Mus musculus Gyg1 – Glycogenin-1 (entries 1 to 177 of 354)

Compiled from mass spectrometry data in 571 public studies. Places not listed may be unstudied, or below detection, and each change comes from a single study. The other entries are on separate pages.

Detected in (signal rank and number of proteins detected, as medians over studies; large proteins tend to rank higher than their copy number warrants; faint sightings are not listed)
  oocytes and preimplantation embryos — no. 11 of 2600 (1 study)
  late 2-cell embryo — no. 38 of 5200 (2 studies, 21 to 54)
  late 1-cell embryo — no. 40 of 5200 (2 studies, 21 to 60)
  MII oocytes — no. 56 of 3800 (4 studies, 30 to 69)
  2-cell embryo — no. 40 of 1800 (2 studies, 40 to 41)
  1-cell embryo — no. 43 of 2000 (2 studies, 41 to 45)
  metaphase II oocytes — no. 41 of 1600 (1 study)
  oocytes — no. 60 of 2800 (6 studies, 24 to 510)
  4-cell embryo — no. 48 of 1700 (4 studies, 44 to 55)
  8-cell embryo — no. 52 of 1900 (4 studies, 41 to 69)
  germinal vesicle oocytes — no. 87 of 3800 (2 studies, 44 to 130)
  rectus femoris muscle — no. 96 of 2700 (1 study)
  morula — no. 110 of 2400 (4 studies, 36 to 190)
  muscle-tendon junction — no. 190 of 3400 (1 study)
  cancer-associated fibroblasts — no. 260 of 5500 (1 study)
  gastrocnemius muscle — no. 170 of 2300 (8 studies, middle half 120 to 230)
  extensor digitorum longus muscle — no. 220 of 3400 (2 studies, 190 to 250)
  Hoxb8-derived macrophages — no. 250 of 4300 (1 study)
  tear fluid — no. 150 of 1300 (2 studies, 130 to 170)
  cardiac outflow tract — no. 350 of 6200 (1 study)
  soleus muscle — no. 270 of 3500 (8 studies, middle half 200 to 300)
  quadriceps muscle — no. 300 of 4000 (3 studies, 75 to 310)
  tibialis anterior muscle — no. 200 of 1900 (3 studies, 140 to 260)
  tendon — no. 290 of 3600 (1 study)
  Hoxb8-derived neutrophils — no. 310 of 3900 (1 study)
  plantaris muscle — no. 90 of 300 (1 study)
  cornea — no. 170 of 1000 (2 studies, 150 to 180)
  skeletal muscle — no. 320 of 3200 (16 studies, middle half 200 to 380)
  full-grown oocytes — no. 340 of 3200 (2 studies, 38 to 640)
  triceps brachii muscle — no. 280 of 2000 (1 study)
  lung — no. 500 of 5000 (21 studies, middle half 440 to 820)
  cornea (Mus musculus with Homo sapiens) — no. 200 of 830 (1 study)
  left ventricle — no. 490 of 4600 (5 studies, 180 to 950)
  muscle — no. 350 of 2200 (2 studies, 200 to 490)
  adipose tissue — no. 630 of 6500 (1 study)
  blastocyst — no. 510 of 4200 (5 studies, 83 to 1400)
  embryonic heart ventricle — no. 180 of 500 (1 study)
  flexor digitorum brevis muscle — no. 320 of 1700 (1 study)
  bone marrow inflammatory monocytes — no. 660 of 6700 (1 study)
  lung neutrophils — no. 510 of 4000 (2 studies, 500 to 520)
  spinal cord macrophages — no. 750 of 8400 (1 study)
  heart infarct border zone — no. 480 of 2900 (1 study)
  skeletal muscle fibers — no. 370 of 1700 (2 studies, 260 to 480)
  bone marrow neutrophils — no. 580 of 4000 (3 studies, 370 to 640)
  heart — no. 530 of 3300 (33 studies, middle half 450 to 740)
  lung tumor — no. 660 of 5000 (2 studies, 440 to 880)
  right ventricle — no. 650 of 4800 (2 studies, 290 to 1000)
  granulosa cells — no. 530 of 3200 (1 study)
  peritoneal mast cells — no. 660 of 4700 (1 study)
  heart left ventricle — no. 520 of 2900 (7 studies, 300 to 970)
  sciatic nerve — no. 730 of 5500 (6 studies, 410 to 1000)
  Hoxb8 progenitor cells — no. 710 of 4800 (1 study)
  thoracic aorta — no. 980 of 7900 (1 study)
  peritoneal macrophages — no. 940 of 6800 (1 study)
  brown adipose tissue — no. 760 of 4300 (11 studies, middle half 710 to 810)
  subcutaneous adipose tissue — no. 910 of 6200 (2 studies, 780 to 1000)
  cardiomyocytes — no. 870 of 5500 (3 studies, 630 to 1900)
  visceral adipose tissue — no. 940 of 6300 (2 studies, 840 to 1000)
  calvaria — no. 860 of 4600 (1 study)
  pelvis — no. 1000 of 6100 (1 study)
  mast cells — no. 1100 of 6600 (1 study)
  astrocytes — no. 1100 of 6800 (2 studies, 920 to 1400)
  blood myeloid cells — no. 1100 of 6000 (1 study)
  pancreatic epithelial cells — no. 1000 of 5400 (1 study)
  bEnd.3 cells — no. 1000 of 5300 (2 studies, 940 to 1100)
  forearm bone — no. 1100 of 6400 (1 study)
  bone marrow-derived macrophages — no. 930 of 4300 (10 studies, middle half 780 to 1200)
  cultured microglia — no. 1200 of 7000 (1 study)
  peripheral nerve — no. 800 of 2900 (1 study)
  lineage-negative bone marrow cells — no. 940 of 4000 (1 study)
  subcutaneous white adipose tissue — no. 1200 of 6100 (3 studies, 1100 to 2000)
  epididymal white adipose tissue — no. 1000 of 4600 (4 studies, 820 to 2300)
  spinal cord — no. 880 of 3300 (5 studies, 610 to 2200)
  femur — no. 1200 of 6200 (1 study)
  dorsal root ganglion — no. 1500 of 7900 (3 studies, 1100 to 3100)
  skin fibroblasts — no. 1200 of 5400 (1 study)
  ovary — no. 1400 of 6900 (2 studies, 580 to 2200)
  bone marrow-derived dendritic cells — no. 910 of 2900 (2 studies, 850 to 970)
  IMG microglial cells — no. 1500 of 7700 (2 studies, 1200 to 1800)
  gonadal white adipocytes — no. 1500 of 7600 (1 study)
  immortalized bone marrow-derived macrophages — no. 1200 of 4400 (5 studies, 530 to 2900)
  kidney glomerulus — no. 1600 of 8800 (1 study)
  nucleus pulposus — no. 1100 of 4300 (1 study)
  hematopoietic progenitor cells — no. 1400 of 6600 (1 study)
  B16 cells — no. 1300 of 5600 (1 study)
  preosteoclasts — no. 1300 of 5600 (1 study)
  synovial fluid — no. 790 of 2000 (1 study)
  pericytes — no. 1300 of 5000 (1 study)
  bone marrow-derived dendritic cells (Mus musculus with Murine coronavirus) — no. 910 of 2600 (1 study)
  bone marrow-derived macrophages (Mus musculus with Mycobacterium avium) — no. 840 of 2100 (1 study)
  natural killer cells — no. 1200 of 4600 (2 studies, 1200 to 1300)
  bone marrow — no. 1200 of 4400 (4 studies, 710 to 1600)
  leukemia stem cells — no. 1400 of 6100 (2 studies, 1200 to 1700)
  kidney abscess (Mus musculus with Staphylococcus aureus) — no. 860 of 2100 (1 study)
  small cell lung cancer cells — no. 1400 of 5700 (1 study)
  hematopoietic stem cells — no. 750 of 1500 (3 studies, 580 to 1800)
  blood progenitor cells — no. 1800 of 8300 (1 study)
  diaphragm — no. 1500 of 6100 (1 study)
  pulmonary artery smooth muscle cells — no. 910 of 2200 (1 study)
  bone marrow monocytes — no. 1200 of 4100 (1 study)
  lens — no. 1100 of 3100 (2 studies, 930 to 1200)
  brainstem — no. 1400 of 5000 (2 studies, 900 to 1900)
  immortalized macrophages — no. 1200 of 3400 (2 studies, 800 to 1600)
  intestine — no. 1800 of 7800 (2 studies, 1400 to 2200)
  alveolar macrophages — no. 1300 of 4000 (1 study)
  glomeruli — no. 2000 of 9700 (1 study)
  neural retina — no. 1600 of 6200 (2 studies, 1500 to 1800)
  calvarial osteoblasts — no. 1400 of 4800 (1 study)
  embryo — no. 1500 of 5400 (2 studies, 38 to 3000)
  cortical thymic epithelial cells — no. 1100 of 2900 (1 study)
  tenocytes — no. 1700 of 6200 (1 study)
  blood basophils — no. 1400 of 3700 (1 study)
  aortic root — no. 1100 of 2400 (1 study)
  peritoneal exudate cells — no. 1600 of 4700 (1 study)
  dentate gyrus — no. 1600 of 4700 (1 study)
  spinal cord neural stem cells — no. 1700 of 5400 (1 study)
  splenic red pulp macrophages — no. 1800 of 6400 (1 study)
  pancreas — no. 2000 of 7400 (2 studies, 1900 to 2100)
  RAW264.7 cells — no. 1600 of 5100 (4 studies, 540 to 2900)
  marginal zone B cells — no. 1600 of 4900 (1 study)
  splenic marginal zone B cells — no. 1600 of 4900 (1 study)
  spleen — no. 1900 of 6600 (11 studies, middle half 1800 to 2400)
  BV-2 cells — no. 1900 of 6200 (3 studies, 1800 to 4800)
  GT1-7 cells — no. 1500 of 3700 (1 study)
  retina — no. 1600 of 4500 (10 studies, middle half 1500 to 1800)
  head — no. 1800 of 5800 (1 study)
  AML cells — no. 1800 of 5600 (1 study)
  nucleus accumbens — no. 1800 of 5400 (1 study)
  alveolar type 2 cells — no. 1500 of 3700 (1 study)
  CD4+ T cells — no. 2100 of 7100 (7 studies, 1500 to 3600)
  muscle stem cells — no. 1900 of 5900 (2 studies, 1400 to 2400)
  aortic arch — no. 1000 of 1700 (1 study)
  J774A.1 cells — no. 1900 of 5900 (1 study)
  neural stem cells — no. 2000 of 6500 (2 studies, 1900 to 2200)
  stomach — no. 2200 of 7700 (3 studies, 2100 to 4200)
  microglia — no. 2000 of 6000 (9 studies, middle half 1800 to 2300)
  gonadal adipose tissue — no. 2100 of 6400 (1 study)
  T cells — no. 1900 of 5100 (4 studies, 1000 to 2600)
  hepatoma cells — no. 2400 of 8600 (1 study)
  C2C12 myoblasts — no. 1100 of 1700 (1 study)
  C2C12 cells — no. 2100 of 6100 (2 studies, 2000 to 2100)
  CD8+ T cells — no. 2200 of 6800 (10 studies, middle half 1900 to 2600)
  cerebellum — no. 2000 of 5700 (8 studies, middle half 1500 to 3000)
  forebrain — no. 2400 of 7600 (1 study)
  cortex — no. 2000 of 5400 (2 studies, 1500 to 2500)
  brain endothelial cells — no. 2100 of 5500 (3 studies, 2000 to 2300)
  neuroblastoma tumor — no. 2500 of 8200 (2 studies, 1200 to 3900)
  cytotoxic T cells — no. 2300 of 6600 (5 studies, 2200 to 2800)
  C2C12 myotubes — no. 1700 of 3700 (4 studies, 520 to 2000)
  embryonic fibroblasts — no. 2300 of 6400 (19 studies, middle half 1800 to 2600)
  thymus — no. 2500 of 7800 (3 studies, 1700 to 3900)
  prefrontal cortex — no. 2000 of 5100 (3 studies, 1900 to 2900)
  γδT17 cells — no. 2300 of 6100 (1 study)
  small intestine — no. 2400 of 6900 (1 study)
  mIMCD-3 cells — no. 2100 of 5100 (2 studies, 1900 to 2200)
  cardiac endothelial cells — no. 1400 of 2100 (1 study)
  NIH-3T3 cells — no. 2100 of 5300 (4 studies, 1800 to 3400)
  primary myoblasts — no. 2300 of 6000 (1 study)
  abscess interface (Mus musculus with Staphylococcus aureus) — no. 1400 of 2200 (1 study)
  lung adenocarcinoma cells — no. 2200 of 5500 (1 study)
  saliva — no. 1600 of 2700 (1 study)
  aorta — no. 1900 of 4000 (2 studies, 1400 to 2400)
  spinal cord stem cell cultures — no. 2100 of 4900 (1 study)
  LM3 cells — no. 2300 of 5800 (1 study)
  paw skin — no. 2600 of 6900 (2 studies, 2100 to 3000)
  hippocampus — no. 2200 of 4900 (24 studies, middle half 1800 to 2900)
  colon — no. 2100 of 4400 (8 studies, middle half 1700 to 2500)
  corpus callosum — no. 2200 of 5100 (2 studies, 1700 to 2800)
  B cells — no. 2400 of 6000 (1 study)
  preCFU-E bone marrow progenitors — no. 2100 of 4400 (1 study)
  mini-oocytes — no. 2500 of 6000 (1 study)
  cortical astrocytes — no. 2600 of 6500 (1 study)
  hypothalamus — no. 2500 of 6300 (5 studies, 1600 to 2900)
  pancreatic islets — no. 2500 of 5900 (5 studies, 1500 to 3200)
  spleen T cells — no. 1900 of 3300 (1 study)
  lymph node T cells — no. 2700 of 7000 (1 study)
  activated splenocytes — no. 2300 of 5000 (1 study)